== atpD ATP synthase subunit beta, Akkermansia muciniphila ==

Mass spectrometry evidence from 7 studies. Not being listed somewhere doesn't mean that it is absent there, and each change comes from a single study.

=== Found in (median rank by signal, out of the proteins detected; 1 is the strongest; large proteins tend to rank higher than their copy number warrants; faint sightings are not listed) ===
- cultured cells  #170 of 1300 (5 studies, 110 to 350)
- feces (Mus musculus with Bacteroides caecimuris with Akkermansia muciniphila)  #1700 of 3900 (1 study)

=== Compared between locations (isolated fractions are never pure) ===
- extracellular vesicles vs EV-free supernatant, in secreted fractions of Akkermansia muciniphila culture medium: 2.8× lower (n=3)